Bhmt (Betaine--homocysteine S-methyltransferase 1), Mus musculus

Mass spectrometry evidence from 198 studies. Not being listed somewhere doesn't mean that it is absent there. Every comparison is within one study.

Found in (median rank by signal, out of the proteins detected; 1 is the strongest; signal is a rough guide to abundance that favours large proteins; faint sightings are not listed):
* liver  no. 9 of 4300 (97 studies, middle half 4 to 15)
* hepatocytes  no. 44 of 3900 (5 studies, 6 to 130)
* primary hepatocytes  no. 68 of 4900 (2 studies, 29 to 110)
* blastocyst  no. 150 of 4200 (5 studies, 100 to 210)
* testis  no. 190 of 5200 (9 studies, middle half 99 to 1900)
* subcutaneous adipose tissue  no. 360 of 6200 (2 studies, 280 to 430)
* visceral adipose tissue  no. 500 of 6300 (2 studies, 400 to 600)
* ovary  no. 600 of 5900 (1 study)
* morula  no. 410 of 2400 (4 studies, 270 to 830)
* blood plasma (Mus musculus with Candida albicans)  no. 180 of 450 (1 study)
* skeletal muscle fibers  no. 430 of 1800 (1 study)
* liver sinusoidal endothelial cells  no. 850 of 6500 (1 study)
* astrocytes  no. 860 of 6100 (1 study)
* blood serum  no. 390 of 660 (2 studies, 86 to 700)
* bone marrow stromal cells  no. 440 of 800 (1 study)
* liver-recruited macrophages  no. 1100 of 4600 (1 study)
* 8-cell embryo  no. 1100 of 3900 (2 studies, 400 to 1800)
* blood plasma  no. 550 of 950 (4 studies, 76 to 1100)
* calvaria  no. 1300 of 4600 (1 study)
* epididymal white adipose tissue  no. 1300 of 4800 (5 studies, 740 to 3300)
* aorta  no. 1000 of 2500 (2 studies, 900 to 1200)
* liver endothelial cells  no. 1500 of 4100 (1 study)
* subcutaneous white adipose tissue  no. 2100 of 6900 (2 studies, 2000 to 2200)
* neuroblastoma tumor  no. 2400 of 8200 (2 studies, 2000 to 2800)
* heart  no. 1800 of 4600 (6 studies, 250 to 4000)
* hypothalamus  no. 2100 of 6200 (2 studies, 100 to 4200)
* quadriceps muscle  no. 1500 of 3100 (1 study)
* skeletal muscle  no. 1900 of 3500 (2 studies, 1600 to 2200)
* diaphragm  no. 2500 of 6100 (1 study)
* intestine  no. 2600 of 6200 (2 studies, 2300 to 3000)
* small intestine epithelium  no. 2400 of 4900 (1 study)
* primary neurons  no. 3400 of 9200 (1 study)
* brown adipose tissue  no. 2500 of 4500 (4 studies, 2000 to 3000)
* activated CD4+ T cells  no. 2800 of 4800 (1 study)
* spleen  no. 3800 of 8500 (2 studies, 2500 to 5100)
* calvarial osteoblasts  no. 2900 of 4800 (1 study)
* stomach  no. 3700 of 7700 (1 study)
* round spermatids  no. 3100 of 5200 (1 study)
* lung  no. 4300 of 7900 (3 studies, 3100 to 5000)
* kidney tubules  no. 4000 of 6600 (1 study)
* cortical neurons  no. 4100 of 6600 (2 studies, 2600 to 5600)
* CGR8 cells  no. 3900 of 6000 (1 study)
* cultured microglia  no. 4200 of 7000 (1 study)
* retina  no. 3900 of 5800 (1 study)
* podocytes  no. 4800 of 7400 (1 study)
* thoracic aorta  no. 5500 of 7900 (1 study)

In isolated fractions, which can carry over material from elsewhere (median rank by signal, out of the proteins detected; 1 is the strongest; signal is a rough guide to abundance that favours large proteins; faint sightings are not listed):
* liver, post-nuclear supernatant  no. 2 of 3800 (1 study)
* liver, cytoplasm  no. 6 of 6600 (1 study)
* liver, ribosomes  no. 2 of 280 (1 study)
* liver, membranes  no. 8 of 3500 (1 study)
* liver, extracellular vesicles  no. 8 of 1400 (1 study)
* liver, extracellular matrix  no. 12 of 2800 (1 study)
* hepatocytes, culture medium  no. 10 of 1400 (1 study)
* liver, nuclear extract  no. 27 of 6500 (1 study)
* lung, nuclear extract  no. 51 of 7400 (1 study)
* primary hepatocytes, culture medium  no. 42 of 2900 (1 study)
* primary hepatocytes, insoluble fraction  no. 40 of 2200 (1 study)
* liver, decellularized extracellular matrix  no. 18 of 140 (1 study)
* liver, nucleus  no. 110 of 2800 (1 study)
* liver, mitochondria  no. 140 of 1800 (8 studies, middle half 64 to 230)
* mouse embryonic fibroblasts, extracellular vesicles  no. 67 of 280 (1 study)
* testis, 80S ribosomes  no. 160 of 1400 (1 study)
* C2C12 cells, extracellular vesicles  no. 140 of 540 (1 study)
* liver, pericentric heterochromatin  no. 320 of 2100 (1 study)
* brain endothelial cells, extracellular vesicles  no. 930 of 4900 (1 study)

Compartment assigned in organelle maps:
* cytoplasm  liver

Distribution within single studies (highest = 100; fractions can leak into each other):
* liver 100, skeletal muscle 25, telencephalon 18, kidney 17, down to spleen 15
* liver 100, brain 3, kidney 3
* blastocyst 100, morula 28, 8-cell embryo 8
* liver 100, brain 7, kidney 3
* liver 100, skeletal muscle 1, heart 1, bone marrow 1, down to brain 1

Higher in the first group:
* mouse oocytes and preimplantation embryos; 8-cell embryo vs 4-cell embryo: quantified only in 8-cell (n=3)
* blastocysts from C57BL/6J female x PWK/PhJ male mice, cultured in vitro from 8-cell embryos vs full-grown oocytes of C57BL/6J female mice; blastocyst vs full-grown oocyte: quantified only in Blastocyst (n=2)
* single pre-implantation mouse embryos; FOXO inhibitor vs none, both under mTOR inhibitor for 5 days: 1.7x (n=4)
* single pre-implantation mouse embryos; CPT1 inhibitor vs none, both under mTOR inhibitor for 5 days: 2.3x (n=4)
* single pre-implantation mouse embryos; FOXO inhibitor vs none, both with L-carnitine under mTOR inhibitor for 5 days: 2x (n=5)
* blood plasma of male C57BL/6J mice; high-fat diet vs chow diet, both without exercise: quantified only in HFD sedentary (n=11)
* blood plasma of C57BL/6J wild-type mice; Candida albicans infection vs naive, in wild-type mice: 4x (n=6)
* blood plasma of 8-week-old C57BL/6J wild-type mice; yeast infection (72 h) vs naive, in wild-type mice: 4.1x (n=6)
* blood plasma of haptoglobin-knockout mice; 5 days after Trypanosoma brucei brucei infection vs before infection, in haptoglobin-knockout mice: quantified only in Hp-/-, infected (n=4)
* blood plasma of C57BL/6 (Black) mice; 12 days after Trypanosoma brucei brucei infection vs before infection, in control Black mice: 9.6x (n=3)
* blood plasma of haptoglobin-knockout mice; 12 days after Trypanosoma brucei brucei infection vs before infection, in haptoglobin-knockout mice: 8.1x (n=3)
* primary CD4+ T cells from mice transduced with an empty vector; CD3/CD28 activation for 24 h vs non-stimulated, empty vector: 1.6x (n=4)
* primary CD4+ T cells from mice transduced with an empty vector; CD3/CD28 activation for 48 h vs non-stimulated, empty vector: 1.8x (n=4)
* 46C mouse embryonic stem cells; 2i + LIF medium vs serum + LIF medium: 6.1x (n=2)
* kidney of adult male C57Bl6 mice; 30% caloric restriction vs ad libitum feeding, both with vehicle: quantified only in restriction + vehicle (n=5)
* liver tissue of adult male C57BL/6N mice on a high-fat diet vs liver tissue of adult male C57BL/6N mice on a chow diet; high-fat diet vs chow diet, both vehicle-treated: 1.5x (n=3)
* liver of adult male C57BL/6J mice; high-fat diet vs normal chow diet: 1.8x (n=2)
* liver of adult male B6129SF1/J mice; Western diet with sugar water vs low-fat control diet: 3.8x (n=10)
* cytoplasmic fraction of livers from 3-month-old C57BL/6 mice; p62 T352A knock-in vs p62 wild type, both with hepatocyte Atg7 knockout: 2x
* mouse oocytes and pre-implantation embryos, zona pellucida removed; morula vs 8-cell embryo: quantified only in Morula (n=2)
* mouse oocytes and preimplantation embryos; morula vs 8-cell embryo: 2.7x (n=3)
* subcutaneous white adipose tissue of male C57BL/6J mice; cold (5 °C) vs thermoneutral (30 °C), 3 weeks: 2.1x (n=5)

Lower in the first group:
* single pre-implantation mouse embryos; mTOR inhibitor (2 days) vs normal E4.5: 1.8x (n=5)
* single pre-implantation mouse embryos; mTOR inhibitor (5 days) vs normal E4.5: 4.5x (n=4)
* mouse embryonic stem cells (E14TG2a) differentiated towards epiblast-like cells; 24 h of epiblast-like cell induction vs untreated: 3.3x (n=4)
* mouse embryonic stem cells (E14TG2a) differentiated towards epiblast-like cells; 48 h of epiblast-like cell induction vs untreated: 34x (n=4)
* mouse embryonic stem cells (E14TG2a) differentiated towards epiblast-like cells; 72 h of epiblast-like cell induction vs untreated: 42x (n=4)
* mouse E14Tg2a embryonic stem cells; serum/LIF steady state vs 2iL ground state: quantified only in 2iL ground state (n=3)
* mouse E14Tg2a embryonic stem cells; epiblast-like stem cells (72 h) vs 2iL ground state: 32x (n=3)
* mouse E14Tg2a embryonic stem cells; 2iL to serum/LIF for 1 day vs 2iL: 1.7x (n=3)
* mouse E14Tg2a embryonic stem cells; 2iL to serum/LIF for 3 days vs 2iL: 21x (n=3); this study has 3 more such comparisons
* kidney of C57BL/6J mice; 4 weeks vs 1 week of age: 3.3x (n=10)
* kidney of mice with hepatocyte-specific Uox deletion and control mice; liver-specific Uox knockout vs control: 5x (n=6)
* mitochondria isolated from liver of adult C3H/HeJ mice; DEN-induced tumor vs saline-treated liver: 4.4x (n=8)
* mitochondria isolated from liver of adult C3H/HeJ mice; DEN-induced tumor vs nontumor tissue of DEN-treated mice: 4x (n=9)
* livers of 5-week-old HyD-LIR flox/flox mice; hepatocyte-specific HyD-LIR-Venus expression (Alb-Cre) vs HyD-LIR flox/flox control without Cre: 3.1x
* liver of LAP-tTA/tetO-MYC mice; MYC-driven hepatocellular carcinoma (MYC on) vs normal liver (MYC off): 27x (n=9)
* livers of adult female mice after 24 h fasting; hepatocyte Tsc1 knockout with RagA GTP vs wild type: 1.5x (n=4)
* liver of mice; Suox knockout vs wild type: 2.5x (n=5)
* peptidisc membrane protein library from liver of mice; high-fat diet with ethanol in drinking water vs untreated: 2.6x (n=3)
* liver of mice; liver-specific Lonp1 knockout vs wild type: 2x (n=3)
* cytoplasmic fraction of livers from 3-month-old C57BL/6 mice; hepatocyte-specific Atg7 knockout vs control: 2.2x
* liver of mice; long-acting glucagon analogue vs vehicle, chow diet: 1.8x (n=4)
* quiescent primary lung fibroblasts from mice, grown to confluence in culture; 450 mOsm/l medium vs 350 mOsm/l control, both at 37 °C: 1.5x (n=2)
* quiescent primary lung fibroblasts from mice, grown to confluence in culture; 32 °C vs 37 °C, both in 350 mOsm/l medium: 2.2x (n=2)
* testis of 11-month-old male mice; human aromatase overexpression (AROM+) vs wild type: 41x (n=3)

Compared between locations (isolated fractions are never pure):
* Mus musculus ribosomes; kidney vs liver: quantified only in Liver (n=4)
* Mus musculus; kidney vs brain: 2.5x lower (n=2)
* Mus musculus nuclear extract; kidney vs liver, ZT4: 170x lower (n=3)
* Mus musculus nuclear extract; kidney vs liver, ZT7: quantified only in Liver ZT7 (n=3)
* Mus musculus nuclear extract; kidney vs liver, ZT10: 330x lower (n=3)
* Mus musculus; liver vs kidney: 5.6x higher (n=4)
* Mus musculus; liver vs brain: 30x higher (n=2)
* Mus musculus; liver vs brain: 15x higher (n=2)
* Mus musculus membranes; lung vs liver: 67x lower (n=3)
* Mus musculus nuclear extract; lung vs liver, ZT7: 310x lower (n=3)

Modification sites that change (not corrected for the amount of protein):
* S330 phosphorylation (O35490): liver of mice; long-acting glucagon analogue vs vehicle, chow diet: 2.7x lower (n=4)
* S330 phosphorylation (O35490): liver of mice; long-acting glucagon analogue vs vehicle, wild type on high-fat diet: 4.5x lower (n=4)
* S333 phosphorylation (O35490): liver of mice; long-acting glucagon analogue vs vehicle, chow diet: 1.8x lower (n=4)
* T45 phosphorylation (O35490): liver of mice; long-acting glucagon analogue vs vehicle, chow diet: 3.3x lower (n=4)
* T45 phosphorylation (O35490): liver of mice; long-acting glucagon analogue vs vehicle, wild type on high-fat diet: 4x lower (n=4)